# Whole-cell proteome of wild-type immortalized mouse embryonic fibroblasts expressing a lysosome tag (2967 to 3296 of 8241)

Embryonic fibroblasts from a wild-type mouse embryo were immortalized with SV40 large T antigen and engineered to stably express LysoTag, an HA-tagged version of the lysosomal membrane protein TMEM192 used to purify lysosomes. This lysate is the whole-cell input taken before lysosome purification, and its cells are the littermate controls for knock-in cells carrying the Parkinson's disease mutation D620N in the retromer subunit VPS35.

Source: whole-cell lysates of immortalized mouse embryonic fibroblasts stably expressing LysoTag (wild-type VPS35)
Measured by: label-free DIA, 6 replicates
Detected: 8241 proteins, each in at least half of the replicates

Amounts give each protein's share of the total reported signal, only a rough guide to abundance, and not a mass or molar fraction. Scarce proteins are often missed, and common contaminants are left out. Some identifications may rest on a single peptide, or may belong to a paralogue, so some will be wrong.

Retinal rod rhodopsin-sensitive cGMP 3',5'-cyclic phosphodiesterase subunit delta (Pde6d) [O55057]: 34 ppm; Integrator complex subunit 5 (Ints5) [Q8CHT3]: 34 ppm; Protein strawberry notch homolog 1 (Sbno1) [Q689Z5]: 34 ppm; Docking protein 1 (Dok1) [P97465]: 34 ppm; Large ribosomal subunit protein uL10m (Mrpl10) [Q3TBW2]: 34 ppm; Double-stranded RNA-specific editase 1 (Adarb1) [Q91ZS8]: 34 ppm; Melanoma inhibitory activity protein 2 (Mia2) [Q91ZV0]: 34 ppm; Methyl-CpG-binding domain protein 3 (Mbd3) [Q9Z2D8]: 34 ppm; Anaphase-promoting complex subunit 4 (Anapc4) [Q91W96]: 34 ppm; Netrin receptor UNC5C (Unc5c/Unc5b) [O08747]: 34 ppm; Nucleolar protein 14 (Nop14) [Q8R3N1]: 34 ppm; Lymphocyte-specific protein 1 (Lsp1) [P19973]: 34 ppm; IgG receptor FcRn large subunit p51 (Fcgrt) [Q61559]: 34 ppm; Tyrosine-protein kinase Yes (Yes1) [Q04736]: 34 ppm; Large ribosomal subunit protein uL14m (Mrpl14) [Q9D1I6]: 34 ppm; Protein VAC14 homolog (Vac14) [Q80WQ2]: 34 ppm; Retinoblastoma-binding protein 5 (Rbbp5) [Q8BX09]: 33 ppm; Numb-like protein (Numbl/Numb) [O08919]: 33 ppm; ER membrane protein complex subunit 6 (Emc6) [Q9CQW0]: 33 ppm; Ubiquitin-like-conjugating enzyme ATG3 (Atg3) [Q9CPX6]: 33 ppm; Dr1-associated corepressor (Drap1) [Q9D6N5]: 33 ppm; Kinesin-like protein KIF2C (Kif2c) [Q922S8]: 33 ppm; Glucosamine-6-phosphate deaminase 1 (Gnpda1/Gnpda2) [O88958]: 33 ppm; MICAL-like protein 2 (Micall2) [Q3TN34]: 33 ppm; Dynactin subunit 5 (Dctn5) [Q9QZB9]: 33 ppm; Barrier-to-autointegration factor (Banf1) [O54962]: 33 ppm; Translation initiation factor eIF2B subunit alpha (Eif2b1) [Q99LC8]: 33 ppm; ATP-dependent RNA helicase DHX29 (Dhx29) [Q6PGC1]: 33 ppm; Pre-mRNA-processing factor 17 (Cdc40) [Q9DC48]: 33 ppm.
Uncharacterized protein C11orf98 homolog (Q9D937): 33 ppm; Zinc finger C2HC domain-containing protein 1A (Zc2hc1a) [Q8BJH1]: 33 ppm; Rho guanine nucleotide exchange factor 40 (Arhgef40) [Q3UPH7]: 33 ppm; Lipid droplet-regulating VLDL assembly factor AUP1 (Aup1) [P70295]: 33 ppm; Tuftelin-interacting protein 11 (Tfip11) [Q9ERA6]: 33 ppm; Oxygen-dependent coproporphyrinogen-III oxidase, mitochondrial (Cpox) [P36552]: 33 ppm; RNA-binding protein 42 (Rbm42) [Q91V81]: 33 ppm; Cyclin-dependent kinase 5 (Cdk5) [P49615]: 33 ppm; Ras-related GTP-binding protein A (Rraga) [Q80X95]: 33 ppm; Exosome complex exonuclease RRP42 (Exosc7) [Q9D0M0]: 33 ppm; Arf-GAP domain and FG repeat-containing protein 1 (Agfg1) [Q8K2K6]: 33 ppm; Nucleolar complex protein 4 homolog (Noc4l) [Q8BHY2]: 33 ppm; DCN1-like protein 1 (Dcun1d1) [Q9QZ73]: 33 ppm; Receptor-type tyrosine-protein phosphatase alpha (Ptpra) [P18052]: 33 ppm; G-patch domain and KOW motifs-containing protein (Gpkow) [Q56A08]: 33 ppm; Neurogenic locus notch homolog protein 2 (Notch2) [O35516]: 33 ppm; Zinc finger protein 706 (Znf706) [Q9D115]: 33 ppm; SLAIN motif-containing protein 2 (Slain2) [Q8CI08]: 33 ppm; Peroxidasin homolog (Pxdn) [Q3UQ28]: 33 ppm; Polynucleotide 5'-hydroxyl-kinase NOL9 (Nol9) [Q3TZX8]: 33 ppm; Armadillo repeat-containing protein 10 (Armc10) [Q9D0L7]: 33 ppm; Fibulin-5 (Fbln5) [Q9WVH9]: 33 ppm; Peptidyl-prolyl cis-trans isomerase-like 3 (Ppil3) [Q9D6L8]: 33 ppm; Protein arginine N-methyltransferase 3 (Prmt3) [Q922H1]: 33 ppm; Ribonuclease H2 subunit B (Rnaseh2b) [Q80ZV0]: 33 ppm; Uveal autoantigen with coiled-coil domains and ankyrin repeats (Uaca) [Q8CGB3]: 33 ppm; Gamma-soluble NSF attachment protein (Napg) [Q9CWZ7]: 33 ppm; Sarcospan (Sspn) [Q62147]: 33 ppm; Nuclear nucleic acid-binding protein C1D (C1d) [O35473]: 33 ppm.
RNA polymerase-associated protein LEO1 (Leo1) [Q5XJE5]: 33 ppm; NTF2-related export protein 2 (Nxt2/Nxt1) [Q3UNA4]: 33 ppm; TBC1 domain family member 1 (Tbc1d1) [Q60949]: 33 ppm; Large ribosomal subunit protein uL16m (Mrpl16) [Q99N93]: 33 ppm; Inorganic pyrophosphatase 2, mitochondrial (Ppa2) [Q91VM9]: 33 ppm; Serine/threonine-protein kinase B-raf (Braf) [P28028]: 33 ppm; Polypeptide N-acetylgalactosaminyltransferase 1 (Galnt1/Galnt13) [O08912]: 33 ppm; tRNA (uracil-5-)-methyltransferase homolog A (Trmt2a) [Q8BNV1]: 33 ppm; HIRA-interacting protein 3 (Hirip3) [Q8BLH7]: 33 ppm; GTP-binding protein 1 (Gtpbp1) [O08582]: 33 ppm; Adenosine 3'-phospho 5'-phosphosulfate transporter 1 (Slc35b2) [Q91ZN5]: 33 ppm; Ubiquitin-conjugating enzyme E2 E2 (Ube2e2) [Q91W82]: 33 ppm; EPM2A-interacting protein 1 (Epm2aip1) [Q8VEH5]: 33 ppm; Serine/threonine-protein phosphatase 6 catalytic subunit (Ppp6c) [Q9CQR6]: 33 ppm; Protein DDI1 homolog 2 (Ddi2) [A2ADY9]: 33 ppm; Neuroguidin (Ngdn) [Q9DB96]: 33 ppm; Clathrin light chain B (Cltb) [Q6IRU5]: 33 ppm; Double-stranded RNA-binding protein Staufen homolog 1 (Stau1) [Q9Z108]: 33 ppm; DnaJ homolog subfamily B member 1 (Dnajb1) [Q9QYJ3]: 33 ppm; E3 ubiquitin-protein ligase RING1 (Ring1/Rnf2) [O35730]: 33 ppm; Nuclear factor of activated T-cells, cytoplasmic 4 (Nfatc4) [Q8K120]: 33 ppm; Small ribosomal subunit protein uS7m (Mrps7) [Q80X85]: 33 ppm; Protein unc-45 homolog A (Unc45a) [Q99KD5]: 33 ppm; Long-chain fatty acid transport protein 4 (Slc27a4) [Q91VE0]: 33 ppm; EGF domain-specific O-linked N-acetylglucosamine transferase (Eogt) [Q8BYW9]: 33 ppm; Catenin alpha-2 (Ctnna2) [Q61301]: 33 ppm; RNA exonuclease 4 (Rexo4) [Q6PAQ4]: 33 ppm; Dolichyl-diphosphooligosaccharide--protein glycosyltransferase subunit KCP2 (Krtcap2) [Q5RL79]: 32 ppm; La-related protein 4B (Larp4b) [Q6A0A2]: 32 ppm.
Syntaxin-8 (Stx8) [O88983]: 32 ppm; Sterol O-acyltransferase 1 (Soat1) [Q61263]: 32 ppm; Nesprin-2 (Syne2) [Q6ZWQ0]: 32 ppm; Mth938 domain-containing protein (Aamdc) [Q8R0P4]: 32 ppm; Large ribosomal subunit protein uL1m (Mrpl1) [Q99N96]: 32 ppm; ELKS/Rab6-interacting/CAST family member 1 (Erc1) [Q99MI1]: 32 ppm; U3 small nucleolar RNA-associated protein 15 homolog (Utp15) [Q8C7V3]: 32 ppm; Nucleobindin-2 (Nucb2) [P81117]: 32 ppm; Sarcosine dehydrogenase, mitochondrial (Sardh) [Q99LB7]: 32 ppm; Cilia- and flagella-associated protein 20 (Cfap20) [Q8BTU1]: 32 ppm; Polycomb protein EED (Eed) [Q921E6]: 32 ppm; Bleomycin hydrolase (Blmh) [Q8R016]: 32 ppm; Serine/threonine-protein kinase tousled-like 1 (Tlk1) [Q8C0V0]: 32 ppm; C-Jun-amino-terminal kinase-interacting protein 4 (Spag9) [Q58A65]: 32 ppm; BolA-like protein 2 (Bola2) [Q8BGS2]: 32 ppm; THO complex subunit 1 (Thoc1) [Q8R3N6]: 32 ppm; Pterin-4-alpha-carbinolamine dehydratase 2 (Pcbd2) [Q9CZL5]: 32 ppm; Sigma intracellular receptor 2 (Tmem97) [Q8VD00]: 32 ppm; BAR/IMD domain-containing adapter protein 2 (Baiap2) [Q8BKX1]: 32 ppm; THO complex subunit 5 homolog (Thoc5) [Q8BKT7]: 32 ppm; Coiled-coil domain-containing protein 93 (Ccdc93) [Q7TQK5]: 32 ppm; Volume-regulated anion channel subunit LRRC8A (Lrrc8a) [Q80WG5]: 32 ppm; CD2 antigen cytoplasmic tail-binding protein 2 (Cd2bp2) [Q9CWK3]: 32 ppm; Cyclin-K (Ccnk) [O88874]: 32 ppm; Dolichyl pyrophosphate Glc1Man9GlcNAc2 alpha-1,3-glucosyltransferase (Alg8) [Q6P8H8]: 32 ppm; Deoxyguanosine kinase, mitochondrial (Dguok) [Q9QX60]: 32 ppm; Protein YIPF5 (Yipf5) [Q9EQQ2]: 32 ppm; Thiosulfate sulfurtransferase (Tst) [P52196]: 32 ppm; E3 ubiquitin-protein ligase DTX3L (Dtx3l) [Q3UIR3]: 32 ppm.
Notchless protein homolog 1 (Nle1) [Q8VEJ4]: 32 ppm; Ribosomal RNA-processing protein 8 (Rrp8) [Q9DB85]: 32 ppm; Ubiquitin-conjugating enzyme E2 R1 (Cdc34) [Q8CFI2]: 32 ppm; Transportin-3 (Tnpo3) [Q6P2B1]: 32 ppm; Small ribosomal subunit protein mS33 (Mrps33) [Q9D2R8]: 32 ppm; Kinesin-like protein KIF23 (Kif23) [E9Q5G3]: 32 ppm; Vesicle transport protein SEC20 (Bnip1) [Q6QD59]: 32 ppm; Negative elongation factor B (Nelfb) [Q8C4Y3]: 32 ppm; Protein furry homolog (Fry) [E9Q8I9]: 32 ppm; Exocyst complex component 3 (Exoc3) [Q6KAR6]: 32 ppm; Protein SCO1 homolog, mitochondrial (Sco1) [Q5SUC9]: 32 ppm; Chloride channel CLIC-like protein 1 (Clcc1) [Q99LI2]: 32 ppm; Nuclear envelope pore membrane protein POM 121 (Pom121) [Q8K3Z9]: 32 ppm; Small ribosomal subunit protein bS21m (Mrps21) [P58059]: 32 ppm; Glycogen [starch] synthase, muscle (Gys1) [Q9Z1E4]: 32 ppm; WD repeat-containing protein 3 (Wdr3) [Q8BHB4]: 32 ppm; Serpin B8 (Serpinb8) [O08800]: 32 ppm; U4/U6.U5 small nuclear ribonucleoprotein 27 kDa protein (Snrnp27) [Q8K194]: 32 ppm; Motile sperm domain-containing protein 2 (Mospd2) [Q9CWP6]: 32 ppm; Voltage-dependent calcium channel subunit alpha-2/delta-1 (Cacna2d1) [O08532]: 32 ppm; Ubiquitin carboxyl-terminal hydrolase isozyme L3 (Uchl3) [Q9JKB1]: 32 ppm; BTB/POZ domain-containing adapter for CUL3-mediated RhoA degradation protein 2 (Tnfaip1/Kctd10) [O70479]: 32 ppm; FAST kinase domain-containing protein 4 (Tbrg4) [Q91YM4]: 32 ppm; Chromosome-associated kinesin KIF4 (Kif4) [P33174]: 32 ppm; Transcription factor Sp1 (Sp1) [O89090]: 32 ppm; Ubiquitin carboxyl-terminal hydrolase 24 (Usp24) [B1AY13]: 32 ppm; Elongator complex protein 4 (Elp4) [Q9ER73]: 32 ppm; NudC domain-containing protein 3 (Nudcd3) [Q8R1N4]: 32 ppm; Protein CIP2A (Cip2a) [Q8BWY9]: 32 ppm.
tRNA N6-adenosine threonylcarbamoyltransferase (Osgep) [Q8BWU5]: 32 ppm; Prostaglandin G/H synthase 1 (Ptgs1/Ptgs2) [P22437]: 32 ppm; Cytohesin-3 (Cyth3/Cyth2) [O08967]: 32 ppm; DCN1-like protein 5 (Dcun1d5) [Q9CXV9]: 32 ppm; Tyrosine-protein kinase Fyn (Fyn/Yes1) [P39688]: 32 ppm; 1-phosphatidylinositol 4,5-bisphosphate phosphodiesterase beta-3 (Plcb3) [P51432]: 32 ppm; von Willebrand factor A domain-containing protein 8 (Vwa8) [Q8CC88]: 32 ppm; Large ribosomal subunit protein uL11m (Mrpl11) [Q9CQF0]: 32 ppm; Cadherin-13 (Cdh13) [Q9WTR5]: 32 ppm; Protein HEXIM1 (Hexim1) [Q8R409]: 32 ppm; Ubiquitin-conjugating enzyme E2 variant 2 (Ube2v2) [Q9D2M8]: 32 ppm; ATP-binding cassette sub-family C member 5 (Abcc5) [Q9R1X5]: 32 ppm; EF-hand domain-containing protein D2 (Efhd2) [Q9D8Y0]: 31 ppm; Heat shock 70 kDa protein 14 (Hspa14) [Q99M31]: 31 ppm; SH3 and PX domain-containing protein 2B (Sh3pxd2b/Sh3pxd2a) [A2AAY5]: 31 ppm; WD repeat-containing protein 26 (Wdr26) [Q8C6G8]: 31 ppm; WASH complex subunit 4 (Washc4) [Q3UMB9]: 31 ppm; Serine/threonine-protein phosphatase 2A catalytic subunit alpha isoform (Ppp2ca) [P63330]: 31 ppm; Lysyl oxidase homolog 3 (Loxl3) [Q9Z175]: 31 ppm; FERM, ARHGEF and pleckstrin domain-containing protein 2 (Farp2) [Q91VS8]: 31 ppm; Leucine-rich repeat protein SHOC-2 (Shoc2) [O88520]: 31 ppm; Isochorismatase domain-containing protein 1 (Isoc1) [Q91V64]: 31 ppm; Translocon-associated protein subunit beta (Ssr2) [Q9CPW5]: 31 ppm; Coiled-coil-helix-coiled-coil-helix domain-containing protein 7 (Chchd7) [Q8K2Q5]: 31 ppm; Small ribosomal subunit protein uS2m (Mrps2) [Q924T2]: 31 ppm; Vacuolar protein sorting-associated protein 4A (Vps4a) [Q8VEJ9]: 31 ppm; Histone H2A type 2-B (H2ac21) [Q64522]: 31 ppm; Small ribosomal subunit protein uS11m (Mrps11) [Q9DCA2]: 31 ppm; Endoplasmic reticulum-Golgi intermediate compartment protein 2 (Ergic2) [Q9CR89]: 31 ppm.
Ribosome quality control complex subunit NEMF (Nemf) [Q8CCP0]: 31 ppm; Sterile alpha motif domain-containing protein 9-like (Samd9l) [Q69Z37]: 31 ppm; Nucleolar complex protein 3 homolog (Noc3l) [Q8VI84]: 31 ppm; Traf2 and NCK-interacting protein kinase (Tnik/Map4k4/Mink1) [P83510]: 31 ppm; Protein timeless homolog (Timeless) [Q9R1X4]: 31 ppm; Glypican-1 (Gpc1) [Q9QZF2]: 31 ppm; U3 small nucleolar RNA-associated protein 14 homolog A (Utp14a) [Q640M1]: 31 ppm; Etoposide-induced protein 2.4 (Ei24) [Q61070]: 31 ppm; Vitamin K epoxide reductase complex subunit 1-like protein 1 (Vkorc1l1) [Q6TEK5]: 31 ppm; L-lactate dehydrogenase B chain (Ldhb) [P16125]: 31 ppm; Ubiquitin carboxyl-terminal hydrolase 15 (Usp15) [Q8R5H1]: 31 ppm; Bcl-2-like protein 13 (Bcl2l13) [P59017]: 31 ppm; ATPase MORC2A (Morc2a) [Q69ZX6]: 31 ppm; V-type proton ATPase subunit H (Atp6v1h) [Q8BVE3]: 31 ppm; GPI-anchor transamidase (Pigk) [Q9CXY9]: 31 ppm; Stromal membrane-associated protein 1 (Smap1) [Q91VZ6]: 31 ppm; RalBP1-associated Eps domain-containing protein 1 (Reps1) [O54916]: 31 ppm; Beta-1,4-galactosyltransferase 1 (B4galt1) [P15535]: 31 ppm; Phospholipid scramblase 1 (Plscr1) [Q9JJ00]: 31 ppm; Nephronectin (Npnt) [Q91V88]: 31 ppm; Synaptogyrin-2 (Syngr2) [O55101]: 31 ppm; Transcription initiation factor IIB (Gtf2b) [P62915]: 31 ppm; Acylglycerol kinase, mitochondrial (Agk) [Q9ESW4]: 31 ppm; U3 small nucleolar RNA-associated protein NOL7 (Nol7) [Q9D7Z3]: 31 ppm; Presenilin-1 (Psen1/Psen2) [P49769]: 31 ppm; Vacuolar protein-sorting-associated protein 36 (Vps36) [Q91XD6]: 31 ppm; Large ribosomal subunit protein mL55 (Mrpl55) [Q9CZ83]: 31 ppm; Thymocyte nuclear protein 1 (Thyn1) [Q91YJ3]: 31 ppm; Protein diaphanous homolog 3 (Diaph3) [Q9Z207]: 31 ppm.
Ankycorbin (Rai14) [Q9EP71]: 31 ppm; DNA-directed RNA polymerase I subunit RPA34 (Polr1g) [Q76KJ5]: 31 ppm; Rho-related GTP-binding protein RhoE (Rnd3) [P61588]: 31 ppm; Elongation factor-like GTPase 1 (Efl1) [Q8C0D5]: 31 ppm; Translin-associated protein X (Tsnax) [Q9QZE7]: 31 ppm; Large ribosomal subunit protein uL29m (Mrpl47) [Q8K2Y7]: 30 ppm; Large ribosomal subunit protein uL4m (Mrpl4) [Q9DCU6]: 30 ppm; Metalloproteinase inhibitor 1 (Timp1) [P12032]: 30 ppm; Vacuolar-sorting protein SNF8 (Snf8) [Q9CZ28]: 30 ppm; CD2-associated protein (Cd2ap) [Q9JLQ0]: 30 ppm; A-kinase anchor protein 13 (Akap13) [E9Q394]: 30 ppm; Xaa-Pro dipeptidase (Pepd) [Q11136]: 30 ppm; Protein AATF (Aatf) [Q9JKX4]: 30 ppm; SUN domain-containing protein 1 (Sun1) [Q9D666]: 30 ppm; F-box-like/WD repeat-containing protein TBL1X (Tbl1x) [Q9QXE7]: 30 ppm; Rho GTPase-activating protein 35 (Arhgap35) [Q91YM2]: 30 ppm; Protein phosphatase 1 regulatory subunit 12C (Ppp1r12c) [Q3UMT1]: 30 ppm; Myotubularin-related protein 9 (Mtmr9) [Q9Z2D0]: 30 ppm; Synaptojanin-2-binding protein (Synj2bp) [Q9D6K5]: 30 ppm; Protein kinase C beta type (Prkcb) [P68404]: 30 ppm; Nibrin (Nbn) [Q9R207]: 30 ppm; RAC-alpha serine/threonine-protein kinase (Akt1) [P31750]: 30 ppm; Kin of IRRE-like protein 1 (Kirrel1) [Q80W68]: 30 ppm; 2-aminoethanethiol dioxygenase (Ado) [Q6PDY2]: 30 ppm; Eukaryotic translation initiation factor 2D (Eif2d) [Q61211]: 30 ppm; Epidermal growth factor receptor substrate 15 (Eps15) [P42567]: 30 ppm; Mitochondrial ornithine transporter 1 (Slc25a15) [Q9WVD5]: 30 ppm; Vacuolar protein sorting-associated protein 16 homolog (Vps16) [Q920Q4]: 30 ppm; TBC1 domain family member 10B (Tbc1d10b) [Q8BHL3]: 30 ppm.
FK506-binding protein 15 (Fkbp15) [Q6P9Q6]: 30 ppm; Forkhead box protein P1 (Foxp1) [P58462]: 30 ppm; E3 ubiquitin-protein ligase listerin (Ltn1) [Q6A009]: 30 ppm; Poly(A) RNA polymerase, mitochondrial (Mtpap) [Q9D0D3]: 30 ppm; Transmembrane protein 256 (Tmem256) [Q5F285]: 30 ppm; Lys-63-specific deubiquitinase BRCC36 (Brcc3) [P46737]: 30 ppm; Ribosome biogenesis protein NOP53 (Nop53) [Q8BK35]: 30 ppm; Meiosis regulator and mRNA stability factor 1 (Marf1) [Q8BJ34]: 30 ppm; Mitogen-activated protein kinase kinase kinase kinase 3 (Map4k3) [Q99JP0]: 30 ppm; Stimulator of interferon genes protein (Sting1) [Q3TBT3]: 30 ppm; Pre-mRNA-splicing factor ISY1 homolog (Isy1) [Q69ZQ2]: 30 ppm; Negative elongation factor A (Nelfa) [Q8BG30]: 30 ppm; Serine/threonine-protein phosphatase 2A 56 kDa regulatory subunit epsilon isoform (Ppp2r5e) [Q61151]: 30 ppm; Amyloid beta precursor protein binding family B member 2 (Apbb2) [Q9DBR4]: 30 ppm; Coiled-coil domain-containing protein 102A (Ccdc102a) [Q3TMW1]: 30 ppm; E3 ubiquitin-protein ligase RBBP6 (Rbbp6) [P97868]: 30 ppm; Pumilio homolog 1 (Pum1) [Q80U78]: 30 ppm; DCN1-like protein 4 (Dcun1d4/Dcun1d5) [Q8CCA0]: 30 ppm; Protein LLP homolog (Llph) [Q9D945]: 30 ppm; Ergosterol biosynthetic protein 28 homolog (Erg28) [Q9ERY9]: 30 ppm; MAP kinase-activated protein kinase 2 (Mapkapk2/Mapkapk3/Prkx) [P49138]: 30 ppm; Large ribosomal subunit protein uL24m (Mrpl24) [Q9CQ06]: 30 ppm; Chromatin assembly factor 1 subunit B (Chaf1b) [Q9D0N7]: 30 ppm; Serine/threonine-protein kinase Nek9 (Nek9) [Q8K1R7]: 30 ppm; Thioredoxin domain-containing protein 9 (Txndc9) [Q9CQ79]: 30 ppm; CDK5 regulatory subunit-associated protein 3 (Cdk5rap3) [Q99LM2]: 30 ppm; E3 ubiquitin-protein ligase Itchy (Itch) [Q8C863]: 30 ppm; Bromodomain-containing protein 4 (Brd4) [Q9ESU6]: 30 ppm; Large ribosomal subunit protein mL39 (Mrpl39) [Q9JKF7]: 30 ppm.
Large ribosomal subunit protein mL66 (Mrps18a) [Q99N85]: 30 ppm; Synaptojanin-1 (Synj1) [Q8CHC4]: 30 ppm; Small ribosomal subunit protein uS14m (Mrps14) [Q9CR88]: 30 ppm; Cdc42 effector protein 4 (Cdc42ep4) [Q9JM96]: 30 ppm; Threonine--tRNA ligase, mitochondrial (Tars2) [Q3UQ84]: 30 ppm; ATPase family gene 2 protein homolog A (Afg2a) [Q3UMC0]: 30 ppm; Nucleolus and neural progenitor protein (Nepro) [Q8R2U2]: 30 ppm; Calcium uniporter regulatory subunit MCUb, mitochondrial (Mcub) [Q810S1]: 30 ppm; ORM1-like protein 3 (Ormdl3/Ormdl2) [Q9CPZ6]: 29 ppm; pre-mRNA 3' end processing protein WDR33 (Wdr33) [Q8K4P0]: 29 ppm; Death-associated protein kinase 3 (Dapk3) [O54784]: 29 ppm; Methylcrotonoyl-CoA carboxylase beta chain, mitochondrial (Mccc2) [Q3ULD5]: 29 ppm; Pentraxin-related protein PTX3 (Ptx3) [P48759]: 29 ppm; Chaperone Ric-8A (Ric8a) [Q3TIR3]: 29 ppm; 3'-5' exoribonuclease HELZ2 (Helz2) [E9QAM5]: 29 ppm; Acyl-protein thioesterase 2 (Lypla2) [Q9WTL7]: 29 ppm; DNA-directed RNA polymerases I and III subunit RPAC2 (Polr1d) [P97304]: 29 ppm; Cytoskeleton-associated protein 2 (Ckap2) [Q3V1H1]: 29 ppm; Mitochondrial inner membrane m-AAA protease component AFG3L1 (Afg3l1) [Q920A7]: 29 ppm; Protein diaphanous homolog 1 (Diaph1) [O08808]: 29 ppm; Apolipoprotein B receptor (Apobr) [Q8VBT6]: 29 ppm; Mitochondrial peptide methionine sulfoxide reductase (Msra) [Q9D6Y7]: 29 ppm; EARP and GARP complex-interacting protein 1 (Eipr1) [Q8K0G5]: 29 ppm; Integrin-linked kinase-associated serine/threonine phosphatase 2C (Ilkap) [Q8R0F6]: 29 ppm; MAP/microtubule affinity-regulating kinase 3 (Mark3/Mark2/Mark1) [Q03141]: 29 ppm; (3R)-3-hydroxyacyl-CoA dehydrogenase (Hsd17b8) [P50171]: 29 ppm; UPF0488 protein C8orf33 homolog (Q3U6N9): 29 ppm; Glycylpeptide N-tetradecanoyltransferase 2 (Nmt2) [O70311]: 29 ppm; Nipped-B-like protein (Nipbl) [Q6KCD5]: 29 ppm.
Major prion protein (Prnp) [P04925]: 29 ppm; DNA polymerase alpha catalytic subunit (Pola1) [P33609]: 29 ppm; Target of Myb1 membrane trafficking protein (Tom1) [O88746]: 29 ppm; SPRY domain-containing protein 7 (Spryd7) [Q3TFQ1]: 29 ppm; RNA-binding motif protein, X chromosome (Rbmx) [Q9WV02]: 29 ppm; 2'-5'-oligoadenylate synthase 3 (Oas3) [Q8VI93]: 29 ppm; Protein mono-ADP-ribosyltransferase PARP12 (Parp12) [Q8BZ20]: 29 ppm; Collagen alpha-1(XVIII) chain (Col18a1) [P39061]: 29 ppm; Rho guanine nucleotide exchange factor 17 (Arhgef17) [Q80U35]: 29 ppm; Charged multivesicular body protein 1B1 (Chmp1b1/Chmp1b2) [Q99LU0]: 29 ppm; Discoidin domain-containing receptor 2 (Ddr2) [Q62371]: 29 ppm; Phosphatidylinositol 3-kinase catalytic subunit type 3 (Pik3c3) [Q6PF93]: 29 ppm; Golgi phosphoprotein 3 (Golph3) [Q9CRA5]: 29 ppm; SR-related and CTD-associated factor 8 (Scaf8/Scaf4) [Q6DID3]: 29 ppm; Cyclin-dependent kinase 7 (Cdk7) [Q03147]: 29 ppm; OTU domain-containing protein 4 (Otud4) [B2RRE7]: 29 ppm; Phosphatidylinositol 4-kinase type 2-alpha (Pi4k2a) [Q2TBE6]: 29 ppm; High mobility group protein B3 (Hmgb3) [O54879]: 29 ppm; Lysine-specific demethylase 2A (Kdm2a) [P59997]: 29 ppm; Conserved oligomeric Golgi complex subunit 4 (Cog4) [Q8R1U1]: 29 ppm; Alpha-crystallin B chain (Cryab) [P23927]: 29 ppm; Armadillo repeat-containing protein 8 (Armc8) [Q9DBR3]: 29 ppm; Protoporphyrinogen oxidase (Ppox) [P51175]: 29 ppm; Cullin-4A (Cul4a) [Q3TCH7]: 29 ppm; Nuclear cap-binding protein subunit 3 (Ncbp3) [Q8BZR9]: 29 ppm; Disks large-associated protein 5 (Dlgap5) [Q8K4R9]: 29 ppm; Long-chain-fatty-acid--CoA ligase 1 (Acsl1) [P41216]: 29 ppm; Protein capicua homolog (Cic) [Q924A2]: 29 ppm; Glutathione peroxidase 1 (Gpx1) [P11352]: 29 ppm.
Tight junction-associated protein 1 (Tjap1) [Q9DCD5]: 29 ppm; CLIP-associating protein 2 (Clasp2) [Q8BRT1]: 29 ppm; Pyridoxal kinase (Pdxk) [Q8K183]: 29 ppm; Cyclin-G-associated kinase (Gak) [Q99KY4]: 29 ppm; Transmembrane protein 41B (Tmem41b) [Q8K1A5]: 29 ppm; Swi5-dependent recombination DNA repair protein 1 homolog (Sfr1) [Q8BP27]: 29 ppm; ATP-binding cassette sub-family A member 2 (Abca2) [P41234]: 29 ppm; ATP-dependent DNA/RNA helicase DHX36 (Dhx36) [Q8VHK9]: 29 ppm; Receptor-binding cancer antigen expressed on SiSo cells (Ebag9) [Q9D0V7]: 29 ppm; Insulin-like growth factor-binding protein 7 (Igfbp7) [Q61581]: 28 ppm; Cyclin-dependent kinases regulatory subunit 1 (Cks1b) [P61025]: 28 ppm.